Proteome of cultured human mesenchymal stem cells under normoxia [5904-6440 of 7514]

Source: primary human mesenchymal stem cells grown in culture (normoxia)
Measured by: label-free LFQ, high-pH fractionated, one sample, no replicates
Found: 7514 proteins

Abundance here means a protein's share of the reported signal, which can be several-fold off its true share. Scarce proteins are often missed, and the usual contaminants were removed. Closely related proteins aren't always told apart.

5904. SLC30A9: 4.1 ppm
5905. SURF2: 4.1 ppm
5906. RAD17: 4.1 ppm
5907. HTATIP2: 4.1 ppm
5908. OXNAD1: 4 ppm
5909. AKAP1: 4 ppm
5910. POLR2L: 4 ppm
5911. SREK1IP1: 4 ppm
5912. STX16: 4 ppm
5913. FAM168A: 4 ppm
5914. RGPD3: 4 ppm
5915. KDM4B: 4 ppm
5916. CLPTM1L: 4 ppm
5917. ARHGAP24: 4 ppm
5918. MBIP: 4 ppm
5919. GORASP1: 4 ppm
5920. MED10: 4 ppm
5921. TACC3: 4 ppm
5922. TRMT10A: 4 ppm
5923. TRMT13: 4 ppm
5924. APLP2: 4 ppm
5925. TAF9: 4 ppm
5926. OSBPL6: 4 ppm
5927. PROSER2: 4 ppm
5928. TMEM192: 4 ppm
5929. ARVCF: 4 ppm
5930. RAB27A: 4 ppm
5931. WDR20: 4 ppm
5932. ATP6V0A2: 4 ppm
5933. OSTM1: 4 ppm
5934. CBX4: 4 ppm
5935. GET4: 4 ppm
5936. BUD23: 4 ppm
5937. ZNF417: 4 ppm
5938. NAA38: 4 ppm
5939. BRF1: 4 ppm
5940. CCNY: 4 ppm
5941. ITGA7: 4 ppm
5942. CHFR: 4 ppm
5943. CYTH4: 4 ppm
5944. DNAJB6: 4 ppm
5945. TXNL4B: 4 ppm
5946. MAN1B1: 4 ppm
5947. TRIM58: 4 ppm
5948. CD109: 4 ppm
5949. CNTROB: 4 ppm
5950. RARS2: 4 ppm
5951. AXL: 4 ppm
5952. MOSPD2: 3.9 ppm
5953. INTS10: 3.9 ppm
5954. AGPAT4: 3.9 ppm
5955. ITGAM: 3.9 ppm
5956. CCNH: 3.9 ppm
5957. KHDC4: 3.9 ppm
5958. LIPA: 3.9 ppm
5959. MYO9A: 3.9 ppm
5960. MCEE: 3.9 ppm
5961. MCL1: 3.9 ppm
5962. SCLT1: 3.9 ppm
5963. EZH2: 3.9 ppm
5964. RPGR: 3.9 ppm
5965. HELZ2: 3.9 ppm
5966. RSRC1: 3.9 ppm
5967. GPATCH1: 3.9 ppm
5968. ZNF652: 3.9 ppm
5969. ATP6AP1: 3.9 ppm
5970. CBFA2T3: 3.9 ppm
5971. GIPC3: 3.9 ppm
5972. CASP1: 3.9 ppm
5973. PRR15: 3.9 ppm
5974. SKP2: 3.9 ppm
5975. IBA57: 3.9 ppm
5976. KMT2C: 3.9 ppm
5977. ZCCHC17: 3.9 ppm
5978. PPP1R3D: 3.9 ppm
5979. PRORP: 3.9 ppm
5980. PIGO: 3.9 ppm
5981. MRPL57: 3.9 ppm
5982. PDF: 3.9 ppm
5983. AURKAIP1: 3.9 ppm
5984. GTPBP6: 3.9 ppm
5985. WAS: 3.9 ppm
5986. TMEM201: 3.9 ppm
5987. ZNF581: 3.9 ppm
5988. TTC33: 3.9 ppm
5989. PPP4R3B: 3.9 ppm
5990. ENOSF1: 3.9 ppm
5991. DOK3: 3.8 ppm
5992. PAXIP1: 3.8 ppm
5993. UBE2G1: 3.8 ppm
5994. SDR39U1: 3.8 ppm
5995. TCEAL1: 3.8 ppm
5996. CPM: 3.8 ppm
5997. SCARB1: 3.8 ppm
5998. COX18: 3.8 ppm
5999. GFI1: 3.8 ppm
6000. GTF2A2: 3.8 ppm
6001. MED6: 3.8 ppm
6002. TMEM200A: 3.8 ppm
6003. MEN1: 3.8 ppm
6004. DERPC: 3.8 ppm
6005. ATRN: 3.8 ppm
6006. RBMXL1: 3.8 ppm
6007. KCTD21: 3.8 ppm
6008. ITGAX: 3.8 ppm
6009. MGAT4B: 3.8 ppm
6010. PIAS1: 3.8 ppm
6011. BUD13: 3.8 ppm
6012. POLK: 3.8 ppm
6013. TRO: 3.8 ppm
6014. ZFYVE26: 3.8 ppm
6015. EIF1AY: 3.8 ppm
6016. CKAP2: 3.8 ppm
6017. ZCCHC9: 3.8 ppm
6018. PLSCR3: 3.8 ppm
6019. RNF220: 3.8 ppm
6020. KLHL7: 3.7 ppm
6021. GPC4: 3.7 ppm
6022. SMAD5: 3.7 ppm
6023. ROGDI: 3.7 ppm
6024. QSER1: 3.7 ppm
6025. ABRAXAS1: 3.7 ppm
6026. NSMCE3: 3.7 ppm
6027. NRGN: 3.7 ppm
6028. DEGS1: 3.7 ppm
6029. CEP192: 3.7 ppm
6030. ATG101: 3.7 ppm
6031. CDH11: 3.7 ppm
6032. SORL1: 3.7 ppm
6033. NMRK1: 3.7 ppm
6034. RIPOR2: 3.7 ppm
6035. QPCTL: 3.7 ppm
6036. TECPR2: 3.7 ppm
6037. MCTP2: 3.7 ppm
6038. PRPF18: 3.7 ppm
6039. CFLAR: 3.7 ppm
6040. CDH2: 3.7 ppm
6041. DDX59: 3.7 ppm
6042. COQ9: 3.7 ppm
6043. EURL: 3.7 ppm
6044. ODF2: 3.7 ppm
6045. PATZ1: 3.7 ppm
6046. PNPLA4: 3.7 ppm
6047. ANAPC4: 3.7 ppm
6048. STK17B: 3.7 ppm
6049. DOCK6: 3.7 ppm
6050. AXIN1: 3.7 ppm
6051. SGF29: 3.6 ppm
6052. FLT3: 3.6 ppm
6053. TNRC6A: 3.6 ppm
6054. UQCC1: 3.6 ppm
6055. MSL1: 3.6 ppm
6056. HMGN5: 3.6 ppm
6057. BET1L: 3.6 ppm
6058. MAST2: 3.6 ppm
6059. RALGAPA2: 3.6 ppm
6060. RUNX3: 3.6 ppm
6061. TPRN: 3.6 ppm
6062. PET100: 3.6 ppm
6063. PYGO2: 3.6 ppm
6064. HAUS4: 3.6 ppm
6065. ACD: 3.6 ppm
6066. KATNAL1: 3.6 ppm
6067. MOB3A: 3.6 ppm
6068. TPST2: 3.6 ppm
6069. SNX33: 3.6 ppm
6070. CPS1: 3.6 ppm
6071. DEPDC7: 3.6 ppm
6072. DEPTOR: 3.6 ppm
6073. WDFY2: 3.6 ppm
6074. PLSCR4: 3.6 ppm
6075. CRCP: 3.6 ppm
6076. PM20D2: 3.6 ppm
6077. HAUS7: 3.6 ppm
6078. BCL7B: 3.6 ppm
6079. RFFL: 3.6 ppm
6080. CDA: 3.6 ppm
6081. TRAPPC4: 3.5 ppm
6082. LIX1L: 3.5 ppm
6083. KLHL42: 3.5 ppm
6084. VGLL4: 3.5 ppm
6085. DENND3: 3.5 ppm
6086. KIAA0930: 3.5 ppm
6087. CNNM3: 3.5 ppm
6088. C1D: 3.5 ppm
6089. FSAF1: 3.5 ppm
6090. ST3GAL1: 3.5 ppm
6091. FCF1: 3.5 ppm
6092. RFXANK: 3.5 ppm
6093. TRIM27: 3.5 ppm
6094. BLTP3A: 3.5 ppm
6095. RRN3: 3.5 ppm
6096. ZBTB16: 3.5 ppm
6097. DNAJC25: 3.5 ppm
6098. NCOA6: 3.5 ppm
6099. PAN3: 3.5 ppm
6100. DUS1L: 3.5 ppm
6101. WDR54: 3.5 ppm
6102. PADI2: 3.5 ppm
6103. MAPK12: 3.5 ppm
6104. ZNF43: 3.5 ppm
6105. RIN3: 3.5 ppm
6106. LATS1: 3.5 ppm
6107. PACS2: 3.5 ppm
6108. TSEN2: 3.5 ppm
6109. RBFOX2: 3.5 ppm
6110. TMED1: 3.5 ppm
6111. PHAF1: 3.5 ppm
6112. PTPRJ: 3.5 ppm
6113. NDUFAB1: 3.5 ppm
6114. INTS8: 3.5 ppm
6115. PHF23: 3.5 ppm
6116. CRABP1: 3.5 ppm
6117. HMMR: 3.5 ppm
6118. HELLS: 3.4 ppm
6119. SLC1A3: 3.4 ppm
6120. ZHX2: 3.4 ppm
6121. EVI2B: 3.4 ppm
6122. ISYNA1: 3.4 ppm
6123. RGS12: 3.4 ppm
6124. CES2: 3.4 ppm
6125. PEX1: 3.4 ppm
6126. SEC22A: 3.4 ppm
6127. GPBP1L1: 3.4 ppm
6128. IMPA2: 3.4 ppm
6129. NOA1: 3.4 ppm
6130. LRRC8D: 3.4 ppm
6131. IFT20: 3.4 ppm
6132. UNC5B: 3.4 ppm
6133. DAAM1: 3.4 ppm
6134. DMAC2: 3.4 ppm
6135. MYL4: 3.4 ppm
6136. SHTN1: 3.4 ppm
6137. MPEG1: 3.4 ppm
6138. NT5DC2: 3.4 ppm
6139. DCAF10: 3.4 ppm
6140. UNC119: 3.4 ppm
6141. SLC44A2: 3.4 ppm
6142. PARVB: 3.4 ppm
6143. AP4M1: 3.4 ppm
6144. BIN3: 3.4 ppm
6145. GINS4: 3.4 ppm
6146. ECSIT: 3.4 ppm
6147. MICOS13: 3.4 ppm
6148. MEIS1: 3.4 ppm
6149. FAM20B: 3.4 ppm
6150. RIT1: 3.4 ppm
6151. SKI: 3.4 ppm
6152. FSTL3: 3.4 ppm
6153. SPG21: 3.3 ppm
6154. ZNF280D: 3.3 ppm
6155. PACSIN3: 3.3 ppm
6156. PANK2: 3.3 ppm
6157. SETD1B: 3.3 ppm
6158. BLTP2: 3.3 ppm
6159. BST1: 3.3 ppm
6160. MAP7: 3.3 ppm
6161. CUEDC1: 3.3 ppm
6162. HRAS: 3.3 ppm
6163. APLF: 3.3 ppm
6164. TMX4: 3.3 ppm
6165. ZBTB1: 3.3 ppm
6166. ADAMTS2: 3.3 ppm
6167. ZBTB40: 3.3 ppm
6168. MLLT11: 3.3 ppm
6169. PCBD2: 3.3 ppm
6170. HGSNAT: 3.3 ppm
6171. TTI2: 3.3 ppm
6172. UBE2C: 3.3 ppm
6173. PTDSS1: 3.3 ppm
6174. FOXRED1: 3.3 ppm
6175. SS18L1: 3.3 ppm
6176. TMEM106B: 3.3 ppm
6177. F13A1: 3.3 ppm
6178. LRIF1: 3.3 ppm
6179. CMTR2: 3.3 ppm
6180. CPEB4: 3.3 ppm
6181. WDR35: 3.3 ppm
6182. FBP1: 3.3 ppm
6183. FAM20A: 3.3 ppm
6184. DAGLB: 3.3 ppm
6185. NPM2: 3.3 ppm
6186. ING1: 3.3 ppm
6187. SLC9A7: 3.3 ppm
6188. AP4B1: 3.3 ppm
6189. PIK3R6: 3.3 ppm
6190. C1GALT1C1: 3.3 ppm
6191. RABL2A/RABL2B: 3.3 ppm
6192. RAMAC: 3.3 ppm
6193. CKS1B: 3.3 ppm
6194. MORF4L2: 3.3 ppm
6195. GORAB: 3.3 ppm
6196. CMPK2: 3.3 ppm
6197. ALKBH3: 3.2 ppm
6198. GATC: 3.2 ppm
6199. PIGB: 3.2 ppm
6200. ROMO1: 3.2 ppm
6201. CEBPG: 3.2 ppm
6202. ZNF706: 3.2 ppm
6203. USP30: 3.2 ppm
6204. DEF6: 3.2 ppm
6205. MAP2K7: 3.2 ppm
6206. MRAS: 3.2 ppm
6207. TAF12: 3.2 ppm
6208. SP2: 3.2 ppm
6209. GRK6: 3.2 ppm
6210. MAP2K6: 3.2 ppm
6211. C1QC: 3.2 ppm
6212. FOXN3: 3.2 ppm
6213. MXRA8: 3.2 ppm
6214. SCYL3: 3.2 ppm
6215. C1S: 3.2 ppm
6216. STON1: 3.2 ppm
6217. GNPTG: 3.2 ppm
6218. GOLM1: 3.2 ppm
6219. PLEKHG2: 3.2 ppm
6220. PHF12: 3.2 ppm
6221. LSP1: 3.2 ppm
6222. HAAO: 3.2 ppm
6223. XPO6: 3.2 ppm
6224. ATP5MK: 3.2 ppm
6225. CCDC88C: 3.2 ppm
6226. APOC2: 3.2 ppm
6227. GPAA1: 3.2 ppm
6228. CFAP45: 3.2 ppm
6229. PLA2G4B: 3.2 ppm
6230. SLC9A1: 3.2 ppm
6231. BNIP2: 3.2 ppm
6232. CENPH: 3.2 ppm
6233. ZFYVE21: 3.2 ppm
6234. TAF6L: 3.2 ppm
6235. ZER1: 3.2 ppm
6236. BRPF1: 3.2 ppm
6237. TRAPPC5: 3.2 ppm
6238. KIF16B: 3.2 ppm
6239. RNF169: 3.2 ppm
6240. ATG2A: 3.2 ppm
6241. VAMP4: 3.2 ppm
6242. NAB1: 3.2 ppm
6243. SLC12A7: 3.1 ppm
6244. HOMER1: 3.1 ppm
6245. PPP2R5B: 3.1 ppm
6246. MED9: 3.1 ppm
6247. ACYP1: 3.1 ppm
6248. CROT: 3.1 ppm
6249. HSD17B8: 3.1 ppm
6250. FAM118A: 3.1 ppm
6251. MTHFSD: 3.1 ppm
6252. ENGASE: 3.1 ppm
6253. ITFG2: 3.1 ppm
6254. MFGE8: 3.1 ppm
6255. PI4K2B: 3.1 ppm
6256. NCSTN: 3.1 ppm
6257. COMMD7: 3.1 ppm
6258. RASSF1: 3.1 ppm
6259. SMG5: 3.1 ppm
6260. PARS2: 3.1 ppm
6261. NDUFB2: 3.1 ppm
6262. GM2A: 3.1 ppm
6263. SLC9A6: 3.1 ppm
6264. MLLT6: 3.1 ppm
6265. RAP2C: 3.1 ppm
6266. KAT5: 3.1 ppm
6267. CDK19: 3.1 ppm
6268. POLR3F: 3.1 ppm
6269. BORCS8: 3.1 ppm
6270. KIF23: 3.1 ppm
6271. NGRN: 3.1 ppm
6272. DMAC2L: 3.1 ppm
6273. AUH: 3.1 ppm
6274. MPLKIP: 3.1 ppm
6275. EPHB4: 3.1 ppm
6276. ABHD5: 3.1 ppm
6277. FASTKD5: 3.1 ppm
6278. NAP1L5: 3.1 ppm
6279. MARS2: 3 ppm
6280. TOR2A: 3 ppm
6281. TRABD: 3 ppm
6282. CANT1: 3 ppm
6283. LRMDA: 3 ppm
6284. KLHL8: 3 ppm
6285. ZBED1: 3 ppm
6286. CYBA: 3 ppm
6287. TENM4: 3 ppm
6288. FERRY3: 3 ppm
6289. HTR6: 3 ppm
6290. TRPT1: 3 ppm
6291. GGNBP2: 3 ppm
6292. NAA40: 3 ppm
6293. DPY19L3: 3 ppm
6294. ITM2C: 3 ppm
6295. CHEK1: 3 ppm
6296. RXRA: 3 ppm
6297. SLC15A4: 3 ppm
6298. SCAP: 3 ppm
6299. NARS2: 3 ppm
6300. OSMR: 3 ppm
6301. GPN3: 3 ppm
6302. ME3: 3 ppm
6303. PTGFRN: 3 ppm
6304. PLEKHO1: 3 ppm
6305. PHYH: 3 ppm
6306. SAAL1: 3 ppm
6307. HMGXB4: 3 ppm
6308. OGFRL1: 3 ppm
6309. WDSUB1: 3 ppm
6310. PNMA1: 3 ppm
6311. KDM1B: 3 ppm
6312. LMBRD2: 3 ppm
6313. RTL8C/RTL8B/RTL8A: 3 ppm
6314. GMEB1: 3 ppm
6315. SLC39A6: 3 ppm
6316. TGS1: 3 ppm
6317. HLA-E: 3 ppm
6318. NDUFAF7: 3 ppm
6319. MRPS24: 3 ppm
6320. APP: 3 ppm
6321. RAB3A: 3 ppm
6322. CEP128: 2.9 ppm
6323. KIF7: 2.9 ppm
6324. RNF34: 2.9 ppm
6325. C2CD2: 2.9 ppm
6326. ACSS1: 2.9 ppm
6327. PABIR1: 2.9 ppm
6328. NDOR1: 2.9 ppm
6329. R3HCC1L: 2.9 ppm
6330. KIAA0513: 2.9 ppm
6331. USP22: 2.9 ppm
6332. SSH2: 2.9 ppm
6333. BOLA3: 2.9 ppm
6334. DTWD2: 2.9 ppm
6335. WDR24: 2.9 ppm
6336. PCMTD1: 2.9 ppm
6337. INCENP: 2.9 ppm
6338. RAB29: 2.9 ppm
6339. COQ7: 2.9 ppm
6340. FOXP4: 2.9 ppm
6341. MARCHF5: 2.9 ppm
6342. GON4L: 2.9 ppm
6343. ZHX1: 2.9 ppm
6344. TRIM11: 2.9 ppm
6345. AGPAT5: 2.9 ppm
6346. PLAT: 2.9 ppm
6347. LY75: 2.9 ppm
6348. PPP1R37: 2.9 ppm
6349. GIGYF1: 2.9 ppm
6350. MNT: 2.9 ppm
6351. RPAP2: 2.9 ppm
6352. RRM2: 2.9 ppm
6353. CKS2: 2.9 ppm
6354. MAPDA: 2.9 ppm
6355. RMI1: 2.8 ppm
6356. GXYLT1: 2.8 ppm
6357. HLA-DRA: 2.8 ppm
6358. PSTPIP1: 2.8 ppm
6359. KDM2B: 2.8 ppm
6360. FAM117A: 2.8 ppm
6361. PCDH19: 2.8 ppm
6362. PYCARD: 2.8 ppm
6363. KIAA2013: 2.8 ppm
6364. STX1B: 2.8 ppm
6365. CHCHD7: 2.8 ppm
6366. GCAT: 2.8 ppm
6367. HJURP: 2.8 ppm
6368. HSP90AB4P: 2.8 ppm
6369. CCDC92: 2.8 ppm
6370. RNF166: 2.8 ppm
6371. ANKRD13D: 2.8 ppm
6372. RILPL2: 2.8 ppm
6373. IFT25: 2.8 ppm
6374. ATP9B: 2.8 ppm
6375. HIGD1A: 2.8 ppm
6376. TXNDC15: 2.8 ppm
6377. POT1: 2.8 ppm
6378. OTULIN: 2.8 ppm
6379. FAR1: 2.8 ppm
6380. NKAP: 2.8 ppm
6381. URGCP: 2.8 ppm
6382. OSBPL10: 2.8 ppm
6383. NME2P1: 2.8 ppm
6384. APBB1: 2.8 ppm
6385. ZNF385A: 2.8 ppm
6386. COQ5: 2.8 ppm
6387. PRKAR2B: 2.8 ppm
6388. KNL1: 2.8 ppm
6389. FUCA1: 2.8 ppm
6390. NPR2: 2.7 ppm
6391. FUCA2: 2.7 ppm
6392. NFATC2IP: 2.7 ppm
6393. UBE2B: 2.7 ppm
6394. ARRDC1: 2.7 ppm
6395. THEM6: 2.7 ppm
6396. GUCY1A1: 2.7 ppm
6397. BICRA: 2.7 ppm
6398. DGKE: 2.7 ppm
6399. AP1S1: 2.7 ppm
6400. SFXN2: 2.7 ppm
6401. MEAF6: 2.7 ppm
6402. TMEM87B: 2.7 ppm
6403. NEDD4L: 2.7 ppm
6404. TRIM5: 2.7 ppm
6405. MCUR1: 2.7 ppm
6406. SLC25A20: 2.7 ppm
6407. PUSL1: 2.7 ppm
6408. SURF1: 2.7 ppm
6409. CTF1: 2.7 ppm
6410. FCGRT: 2.7 ppm
6411. TADA1: 2.7 ppm
6412. BRD9: 2.7 ppm
6413. PECAM1: 2.7 ppm
6414. ATP9A: 2.7 ppm
6415. WDR73: 2.7 ppm
6416. METAP1D: 2.7 ppm
6417. UPP1: 2.7 ppm
6418. CLPTM1: 2.7 ppm
6419. TIMMDC1: 2.7 ppm
6420. LCP2: 2.7 ppm
6421. TRNAU1AP: 2.7 ppm
6422. SUPT7L: 2.7 ppm
6423. FHOD3: 2.7 ppm
6424. BOLA1: 2.7 ppm
6425. SP110: 2.6 ppm
6426. ADGRL2: 2.6 ppm
6427. SERPINF1: 2.6 ppm
6428. TFEB: 2.6 ppm
6429. DENND1C: 2.6 ppm
6430. SHCBP1: 2.6 ppm
6431. TRIM41: 2.6 ppm
6432. TYW5: 2.6 ppm
6433. KDM8: 2.6 ppm
6434. NSMCE4A: 2.6 ppm
6435. ZNRF2: 2.6 ppm
6436. LYSMD2: 2.6 ppm
6437. PHF8: 2.6 ppm
6438. IQSEC2: 2.6 ppm
6439. MED19: 2.6 ppm
6440. FKBPL: 2.6 ppm